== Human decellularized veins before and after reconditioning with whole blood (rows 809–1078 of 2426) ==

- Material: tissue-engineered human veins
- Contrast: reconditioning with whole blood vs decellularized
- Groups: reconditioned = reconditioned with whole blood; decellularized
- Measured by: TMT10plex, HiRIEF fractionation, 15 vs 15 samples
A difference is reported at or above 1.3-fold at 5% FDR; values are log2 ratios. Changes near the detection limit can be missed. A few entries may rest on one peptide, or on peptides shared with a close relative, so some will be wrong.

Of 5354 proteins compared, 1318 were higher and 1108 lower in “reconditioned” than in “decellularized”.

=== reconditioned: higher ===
- Low molecular weight phosphotyrosine protein phosphatase (ACP1): +1.8, 15/15 agree
- Transketolase-like protein 2 (TKTL2): +1.8, 8/8 agree
- Heparin cofactor 2 (SERPIND1): +1.8, 15/15 agree
- Immunoglobulin lambda constant 7 (IGLC7): +1.8, 11/11 agree
- Neutral alpha-glucosidase AB (GANAB): +1.8, 15/15 agree
- Biotinidase (BTD): +1.8, 15/15 agree
- Integral membrane protein 2B (ITM2B): +1.8, 15/15 agree
- Azurocidin (AZU1): +1.8, 11/11 agree
- Protein 4.1 (EPB41): +1.8, 15/15 agree
- Protein S100-A8 (S100A8): +1.8, 15/15 agree
- Triosephosphate isomerase (TPI1): +1.8, 15/15 agree
- Glutathione S-transferase kappa 1 (GSTK1): +1.8, 15/15 agree
- 14 kDa phosphohistidine phosphatase (PHPT1): +1.8, 15/15 agree
- Transcription factor AP-2-epsilon (TFAP2E): +1.8, 11/11 agree
- Sex hormone-binding globulin (SHBG): +1.8, 15/15 agree
- Calpain-1 catalytic subunit (CAPN1): +1.8, 15/15 agree
- Immunoglobulin heavy variable 2-26 (IGHV2-26): +1.8, 15/15 agree
- Acylamino-acid-releasing enzyme (APEH): +1.8, 15/15 agree
- Uroporphyrinogen decarboxylase (UROD): +1.8, 15/15 agree
- Lysozyme C (LYZ): +1.8, 15/15 agree
- Ficolin-3 (FCN3): +1.7, 15/15 agree
- High affinity immunoglobulin epsilon receptor subunit gamma (FCER1G): +1.7, 15/15 agree
- Angiopoietin-related protein 6 (ANGPTL6): +1.7, 15/15 agree
- Complement component C8 beta chain (C8B): +1.7, 15/15 agree
- Serum paraoxonase/lactonase 3 (PON3): +1.7, 15/15 agree
- DnaJ homolog subfamily A member 4 (DNAJA4): +1.7, 15/15 agree
- Hyaluronidase-1 (HYAL1): +1.7, 8/8 agree
- CB1 cannabinoid receptor-interacting protein 1 (CNRIP1): +1.7, 14/15 agree
- Peptidyl-prolyl cis-trans isomerase NIMA-interacting 1 (PIN1): +1.7, 15/15 agree
- Phospholipid transfer protein (PLTP): +1.7, 15/15 agree
- Coagulation factor XIII B chain (F13B): +1.7, 15/15 agree
- Glutathione S-transferase Mu 2 (GSTM2): +1.7, 15/15 agree
- Bromodomain-containing protein 9 (BRD9): +1.7, 8/8 agree
- Uroporphyrinogen-III synthase (Mgu): +1.7, 15/15 agree
- Mannan-binding lectin serine protease 1 (MASP1): +1.7, 15/15 agree
- Phospholipid hydroperoxide glutathione peroxidase GPX4 (GPX4): +1.7, 12/12 agree
- Nucleoside diphosphate kinase A (NME1): +1.7, 15/15 agree
- Junctional adhesion molecule C (JAM3): +1.7, 15/15 agree
- Vitamin K-dependent protein C (PROC): +1.7, 15/15 agree
- Collectin-10 (COLEC10): +1.7, 15/15 agree
- Grancalcin (GCA): +1.7, 15/15 agree
- FYN-binding protein 1 (FYB1): +1.7, 15/15 agree
- Angiopoietin-related protein 3 (ANGPTL3): +1.7, 15/15 agree
- Cathelicidin antimicrobial peptide (CAMP): +1.7, 12/12 agree
- Vitamin K-dependent protein Z (PROZ): +1.7, 15/15 agree
- Adenosylhomocysteinase (AHCY): +1.7, 15/15 agree
- Insulin-like growth factor-binding protein 7 (IGFBP7): +1.7, 8/8 agree
- Cytochrome c oxidase subunit 5B, mitochondrial (COX5B): +1.7, 15/15 agree
- Latexin (LXN): +1.7, 15/15 agree
- Aquaporin-1 (AQP1): +1.7, 14/15 agree
- Sulfotransferase 1A3 (SULT1A3): +1.7, 15/15 agree
- Monocyte differentiation antigen CD14 (CD14): +1.7, 15/15 agree
- Plasma kallikrein (KLKB1): +1.7, 15/15 agree
- Procollagen C-endopeptidase enhancer 1 (PCOLCE): +1.7, 15/15 agree
- CD59 glycoprotein (CD59): +1.7, 11/11 agree
- Vascular cell adhesion protein 1 (VCAM1): +1.7, 15/15 agree
- Protein S100-A4 (S100A4): +1.7, 15/15 agree
- Hemopexin (HPX): +1.7, 15/15 agree
- Annexin A1 (ANXA1): +1.6, 15/15 agree
- GMP reductase 1 (GMPR): +1.6, 15/15 agree
- Prenylcysteine oxidase 1 (PCYOX1): +1.6, 15/15 agree
- Mitochondrial import receptor subunit TOM40B (TOMM40L): +1.6, 15/15 agree
- Complement C2 (C2): +1.6, 15/15 agree
- Glyoxalase domain-containing protein 4 (GLOD4): +1.6, 15/15 agree
- Guanylate kinase (GUK1): +1.6, 15/15 agree
- Perilipin-3 (PLIN3): +1.6, 11/11 agree
- Parkinson disease protein 7 (PARK7): +1.6, 15/15 agree
- Polyunsaturated fatty acid lipoxygenase ALOX12 (ALOX12): +1.6, 15/15 agree
- Ubiquitin-associated domain-containing protein 1 (UBAC1): +1.6, 15/15 agree
- Dopamine beta-hydroxylase (DBH): +1.6, 15/15 agree
- Thymidine phosphorylase (TYMP): +1.6, 15/15 agree
- Tubulin-specific chaperone A (TBCA): +1.6, 15/15 agree
- CD63 antigen (CD63): +1.6, 15/15 agree
- Regulator of G-protein signaling 10 (RGS10): +1.6, 15/15 agree
- Rieske domain-containing protein (RFESD): +1.6, 15/15 agree
- Coronin-1A (CORO1A): +1.6, 15/15 agree
- Serpin A11 (SERPINA11): +1.6, 15/15 agree
- Heparanase (HPSE): +1.6, 15/15 agree
- Coiled-coil domain-containing protein 40 (CCDC40): +1.6, 8/8 agree
- Lysosome-associated membrane glycoprotein 2 (LAMP2): +1.6, 15/15 agree
- Nuclear transport factor 2 (NUTF2): +1.6, 15/15 agree
- Cystatin-B (CSTB): +1.6, 15/15 agree
- Fructose-bisphosphate aldolase A (ALDOA): +1.6, 15/15 agree
- Pancreatic adenocarcinoma up-regulated factor (ZG16B): +1.6, 8/8 agree
- Receptor-type tyrosine-protein phosphatase eta (PTPRJ): +1.6, 15/15 agree
- Myosin light polypeptide 6 (MYL6): +1.6, 11/11 agree
- Plasminogen activator inhibitor 1 (SERPINE1): +1.6, 11/11 agree
- Complement factor D (CFD): +1.6, 15/15 agree
- Citrate synthase, mitochondrial (CS): +1.6, 15/15 agree
- ATP-dependent 6-phosphofructokinase, muscle type (PFKM): +1.6, 15/15 agree
- AP-3 complex subunit sigma-2 (AP3S2): +1.6, 12/12 agree
- V-type proton ATPase catalytic subunit A (ATP6V1A): +1.6, 15/15 agree
- Mannosyl-oligosaccharide 1,2-alpha-mannosidase IA (MAN1A1): +1.6, 15/15 agree
- Glutathione synthetase (GSS): +1.6, 11/11 agree
- Sodium/potassium-transporting ATPase subunit alpha-1 (ATP1A1): +1.6, 11/11 agree
- TSC22 domain family protein 4 (TSC22D4): +1.6, 15/15 agree
- Fermitin family homolog 3 (FERMT3): +1.6, 15/15 agree
- Ketosamine-3-kinase (FN3KRP): +1.6, 12/12 agree
- Transferrin receptor protein 1 (TFRC): +1.6, 15/15 agree
- Charged multivesicular body protein 4a (CHMP4A): +1.6, 12/12 agree
- GRB2-related adapter protein 2 (GRAP2): +1.6, 15/15 agree
- Syntaxin-binding protein 2 (STXBP2): +1.5, 15/15 agree
- Cathepsin B (CTSB): +1.5, 11/11 agree
- Cartilage oligomeric matrix protein (COMP): +1.5, 15/15 agree
- Immunoglobulin heavy variable 1-8 (IGHV1-8): +1.5, 11/11 agree
- Apolipoprotein A-V (APOA5): +1.5, 15/15 agree
- Elongation factor 1-gamma (EEF1G): +1.5, 15/15 agree
- Cartilage acidic protein 1 (CRTAC1): +1.5, 15/15 agree
- WW domain-binding protein 2 (WBP2): +1.5, 12/12 agree
- Lipopolysaccharide-binding protein (LBP): +1.5, 15/15 agree
- Tubulin-specific chaperone cofactor E-like protein (TBCEL): +1.5, 15/15 agree
- Glucosidase 2 subunit beta (PRKCSH): +1.5, 15/15 agree
- Glia maturation factor gamma (GMFG): +1.5, 15/15 agree
- Glutaredoxin-3 (GLRX3): +1.5, 15/15 agree
- Adenylate kinase 2, mitochondrial (AK2): +1.5, 15/15 agree
- Antithrombin-III (SERPINC1): +1.5, 15/15 agree
- Guanine nucleotide-binding protein G(s) subunit alpha isoforms short (GNAS): +1.5, 15/15 agree
- Translocator protein (TSPO): +1.5, 11/11 agree
- Docking protein 3 (DOK3): +1.5, 13/15 agree
- Lysosome-associated membrane glycoprotein 1 (LAMP1): +1.5, 15/15 agree
- Pyridoxal phosphate homeostasis protein (PLPBP): +1.5, 9/11 agree
- Thioredoxin reductase 1, cytoplasmic (TXNRD1): +1.5, 15/15 agree
- Complement component C9 (C9): +1.5, 15/15 agree
- Quinone oxidoreductase (CRYZ): +1.5, 11/11 agree
- Single-stranded DNA-binding protein, mitochondrial (SSBP1): +1.5, 15/15 agree
- Protein unc-13 homolog D (UNC13D): +1.5, 15/15 agree
- Phosphoglycerate kinase 1 (PGK1): +1.5, 15/15 agree
- Insulin-like growth factor-binding protein complex acid labile subunit (IGFALS): +1.5, 15/15 agree
- Complement factor H-related protein 1 (CFHR1): +1.5, 15/15 agree
- Putative peptidyl-tRNA hydrolase PTRHD1 (PTRHD1): +1.5, 15/15 agree
- Immunoglobulin delta heavy chain (P0DOX3): +1.5, 15/15 agree
- Cytochrome c oxidase subunit 4 isoform 1, mitochondrial (COX4I1): +1.5, 15/15 agree
- Neutrophil cytosol factor 2 (NCF2): +1.5, 15/15 agree
- OTU domain-containing protein 7A (OTUD7A): +1.5, 12/12 agree
- Sorbitol dehydrogenase (SORD): +1.5, 15/15 agree

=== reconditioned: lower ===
- Mitochondrial 10-formyltetrahydrofolate dehydrogenase (ALDH1L2): -0.6, 15/15 agree
- Ras-related GTP-binding protein C (RRAGC): -0.6, 15/15 agree
- cAMP and cAMP-inhibited cGMP 3',5'-cyclic phosphodiesterase 10A (PDE10A): -0.6, 8/8 agree
- Small ribosomal subunit protein uS2 (RPSA): -0.6, 14/15 agree
- Reticulocalbin-2 (RCN2): -0.6, 15/15 agree
- Protein furry homolog-like (FRYL): -0.6, 15/15 agree
- Endoplasmic reticulum-Golgi intermediate compartment protein 3 (ERGIC3): -0.6, 15/15 agree
- Calcium/calmodulin-dependent protein kinase kinase 2 (CAMKK2): -0.6, 15/15 agree
- Vesicle transport protein USE1 (USE1): -0.6, 15/15 agree
- Calcium load-activated calcium channel (TMCO1): -0.6, 10/12 agree
- PRA1 family protein 2 (PRAF2): -0.6, 15/15 agree
- Transcriptional regulator ATRX (ATRX): -0.6, 15/15 agree
- Synaptotagmin-like protein 2 (SYTL2): -0.6, 8/8 agree
- Vacuolar protein sorting-associated protein 26C (VPS26C): -0.6, 13/15 agree
- Very large A-kinase anchor protein (CRYBG3): -0.6, 8/11 agree
- Leucine-rich repeat LGI family member 2 (LGI2): -0.6, 12/12 agree
- NudC domain-containing protein 3 (NUDCD3): -0.6, 14/15 agree
- Electrogenic aspartate/glutamate antiporter SLC25A12, mitochondrial (SLC25A12): -0.6, 15/15 agree
- Keratocan (KERA): -0.6, 13/15 agree
- Pleckstrin homology domain-containing family G member 3 (PLEKHG3): -0.6, 12/12 agree
- Chromobox protein homolog 8 (CBX8): -0.6, 8/8 agree
- tRNA (32-2'-O)-methyltransferase regulator THADA (THADA): -0.6, 15/15 agree
- NmrA-like family domain-containing protein 1 (NMRAL1): -0.6, 8/8 agree
- KN motif and ankyrin repeat domain-containing protein 2 (KANK2): -0.6, 15/15 agree
- ATP synthase F(0) complex subunit g, mitochondrial (ATP5MG): -0.6, 15/15 agree
- Tubulin beta-4B chain (TUBB4B): -0.6, 10/11 agree
- MYND-type zinc finger-containing chromatin reader ZMYND8 (ZMYND8): -0.6, 15/15 agree
- Sec1 family domain-containing protein 1 (SCFD1): -0.6, 15/15 agree
- Delta-1-pyrroline-5-carboxylate synthase (ALDH18A1): -0.6, 15/15 agree
- Histone-lysine N-methyltransferase SETDB1 (SETDB1): -0.6, 15/15 agree
- Phosphatidylserine synthase 2 (PTDSS2): -0.6, 12/12 agree
- Protein O-glucosyltransferase 1 (POGLUT1): -0.6, 15/15 agree
- Transcription factor Dp-2 (TFDP2): -0.6, 11/11 agree
- Dynein light chain 1, cytoplasmic (DYNLL1): -0.6, 15/15 agree
- Small ribosomal subunit protein uS3m (MRPS24): -0.6, 8/8 agree
- Large ribosomal subunit protein uL5 (RPL11): -0.6, 15/15 agree
- Protein FAM118B (FAM118B): -0.6, 8/8 agree
- Heterogeneous nuclear ribonucleoprotein M (HNRNPM): -0.6, 15/15 agree
- Protein Njmu-R1 (C17orf75): -0.6, 15/15 agree
- Obscurin-like protein 1 (OBSL1): -0.6, 10/12 agree
- tRNA methyltransferase 10 homolog C (TRMT10C): -0.6, 15/15 agree
- Death-associated protein kinase 3 (DAPK3): -0.6, 15/15 agree
- Integrator complex subunit 14 (INTS14): -0.6, 14/15 agree
- BAG family molecular chaperone regulator 4 (BAG4): -0.6, 11/11 agree
- Transcriptional regulator QRICH1 (QRICH1): -0.6, 12/15 agree
- Serine/threonine-protein kinase N3 (PKN3): -0.6, 14/15 agree
- Ubiquitin domain-containing protein 1 (UBTD1): -0.6, 8/8 agree
- Transmembrane emp24 domain-containing protein 5 (TMED5): -0.6, 15/15 agree
- TBC1 domain family member 2B (TBC1D2B): -0.6, 15/15 agree
- Collagen alpha-1(XVIII) chain (COL18A1): -0.6, 15/15 agree
- Protein C-mannosyl-transferase DPY19L3 (DPY19L3): -0.6, 14/15 agree
- GA-binding protein subunit beta-1 (GABPB1): -0.6, 15/15 agree
- Ras-related protein Rab-10 (RAB10): -0.6, 15/15 agree
- Large ribosomal subunit protein eL13 (RPL13): -0.6, 15/15 agree
- AP-2 complex subunit mu (AP2M1): -0.6, 15/15 agree
- Hypermethylated in cancer 1 protein (HIC1): -0.6, 15/15 agree
- DGAT1/2-independent enzyme synthesizing storage lipids (TMEM68): -0.6, 15/15 agree
- Actin-related protein 10 (ACTR10): -0.6, 15/15 agree
- Transportin-1 (TNPO1): -0.6, 15/15 agree
- Protein Wiz (WIZ): -0.6, 15/15 agree
- Interleukin enhancer-binding factor 2 (ILF2): -0.6, 15/15 agree
- Glutamate carboxypeptidase 2 (FOLH1): -0.6, 14/15 agree
- Protein SET (SET): -0.6, 15/15 agree
- Large ribosomal subunit protein uL2 (RPL8): -0.6, 13/15 agree
- Amine oxidase [copper-containing] 3 (AOC3): -0.6, 15/15 agree
- Protein sidekick-1 (SDK1): -0.6, 12/12 agree
- Short-chain dehydrogenase/reductase 3 (DHRS3): -0.6, 15/15 agree
- Small ribosomal subunit protein eS10 (RPS10): -0.6, 15/15 agree
- Serine/threonine-protein kinase MARK1 (MARK1): -0.6, 11/15 agree
- FACT complex subunit SPT16 (SUPT16H): -0.6, 15/15 agree
- Ubiquitin-conjugating enzyme E2 D2 (UBE2D2): -0.6, 8/8 agree
- Peptidylprolyl isomerase domain and WD repeat-containing protein 1 (PPWD1): -0.6, 15/15 agree
- DNA-directed RNA polymerase III subunit RPC3 (POLR3C): -0.6, 8/8 agree
- SWI/SNF complex subunit SMARCC1 (SMARCC1): -0.6, 8/8 agree
- Sarcospan (SSPN): -0.6, 10/11 agree
- Protein PML (PML): -0.6, 6/8 agree
- Protein TASOR (TASOR): -0.6, 14/15 agree
- Probable E3 ubiquitin-protein ligase IRF2BPL (IRF2BPL): -0.6, 14/15 agree
- Transmembrane protein 65 (TMEM65): -0.6, 15/15 agree
- Laminin subunit alpha-5 (LAMA5): -0.6, 15/15 agree
- TATA-binding protein-associated factor 2N (TAF15): -0.6, 15/15 agree
- Sorting nexin-29 (SNX29): -0.6, 15/15 agree
- Mitochondrial adenyl nucleotide antiporter SLC25A24 (SLC25A24): -0.6, 15/15 agree
- Ubiquitin-associated protein 2-like (UBAP2L): -0.6, 15/15 agree
- 1-phosphatidylinositol 4,5-bisphosphate phosphodiesterase eta-1 (PLCH1): -0.6, 15/15 agree
- Small ribosomal subunit protein uS5 (RPS2): -0.6, 15/15 agree
- Rho family-interacting cell polarization regulator 1 (RIPOR1): -0.6, 15/15 agree
- DNA repair protein XRCC1 (XRCC1): -0.6, 8/8 agree
- Serine/threonine-protein kinase PRP4 homolog (PRP4K): -0.6, 15/15 agree
- Secretory carrier-associated membrane protein 3 (SCAMP3): -0.6, 15/15 agree
- Ankyrin repeat and SOCS box protein 6 (ASB6): -0.6, 9/11 agree
- Guanine nucleotide-binding protein subunit beta-4 (GNB4): -0.6, 13/15 agree
- NADH dehydrogenase [ubiquinone] 1 alpha subcomplex subunit 9, mitochondrial (NDUFA9): -0.6, 15/15 agree
- Synergin gamma (SYNRG): -0.6, 11/11 agree
- Vesicle transport through interaction with t-SNAREs homolog 1B (VTI1B): -0.6, 15/15 agree
- Polypeptide N-acetylgalactosaminyltransferase 18 (GALNT18): -0.6, 12/12 agree
- H/ACA ribonucleoprotein complex subunit 1 (GAR1): -0.6, 15/15 agree
- Calcium uptake protein 1, mitochondrial (MICU1): -0.6, 15/15 agree
- Cytochrome b-c1 complex subunit 2, mitochondrial (UQCRC2): -0.6, 14/15 agree
- Tyrosine-protein kinase receptor UFO (AXL): -0.6, 15/15 agree
- Centrosomal protein of 120 kDa (CEP120): -0.6, 11/11 agree
- Asporin (ASPN): -0.6, 15/15 agree
- Iron-sulfur clusters transporter ABCB7, mitochondrial (ABCB7): -0.6, 15/15 agree
- N(6)-adenosine-methyltransferase non-catalytic subunit METTL14 (METTL14): -0.6, 14/15 agree
- 14-3-3 protein gamma (YWHAG): -0.6, 15/15 agree
- Calpain-5 (CAPN5): -0.6, 14/15 agree
- Cadherin-6 (CDH6): -0.6, 15/15 agree
- Protein MAL2 (MAL2): -0.6, 15/15 agree
- Protein transport protein Sec24A (SEC24A): -0.6, 15/15 agree
- Probable glutathione peroxidase 8 (GPX8): -0.6, 14/15 agree
- Trafficking protein particle complex subunit 11 (TRAPPC11): -0.6, 15/15 agree
- Telomeric repeat-binding factor 2 (TERF2): -0.6, 15/15 agree
- Endoplasmic reticulum aminopeptidase 2 (ERAP2): -0.6, 14/15 agree
- Translocon-associated protein subunit gamma (SSR3): -0.6, 14/15 agree
- N-acylethanolamine-hydrolyzing acid amidase (NAAA): -0.6, 15/15 agree
- Ras-related protein Rab-7L1 (RAB29): -0.6, 13/15 agree
- Actin filament-associated protein 1-like 2 (AFAP1L2): -0.6, 15/15 agree
- Myotubularin-related protein 9 (MTMR9): -0.6, 15/15 agree
- Caprin-1 (CAPRIN1): -0.6, 15/15 agree
- Acidic fibroblast growth factor intracellular-binding protein (FIBP): -0.6, 15/15 agree
- Polypeptide N-acetylgalactosaminyltransferase 1 (GALNT1): -0.6, 14/15 agree
- Nuclear transcription factor Y subunit gamma (NFYC): -0.6, 15/15 agree
- Eukaryotic translation initiation factor 2A (EIF2A): -0.6, 15/15 agree
- 26S proteasome non-ATPase regulatory subunit 14 (PSMD14): -0.6, 15/15 agree
- Choline/ethanolaminephosphotransferase 1 (CEPT1): -0.6, 15/15 agree
- E3 ubiquitin-protein ligase CHIP (STUB1): -0.6, 15/15 agree
- Fibronectin (FN1): -0.6, 14/15 agree
- Xaa-Pro dipeptidase (PEPD): -0.6, 15/15 agree
- Calcineurin B homologous protein 2 (CHP2): -0.6, 15/15 agree
- ADAMTS-like protein 2 (ADAMTSL2): -0.6, 12/12 agree
- Solute carrier family 35 member E3 (SLC35E3): -0.6, 12/15 agree
- 3'(2'),5'-bisphosphate nucleotidase 1 (BPNT1): -0.6, 14/15 agree
- DnaJ homolog subfamily C member 1 (DNAJC1): -0.6, 15/15 agree
- Sin3 histone deacetylase corepressor complex component SDS3 (SUDS3): -0.6, 8/8 agree
- Transgelin (TAGLN): -0.6, 14/15 agree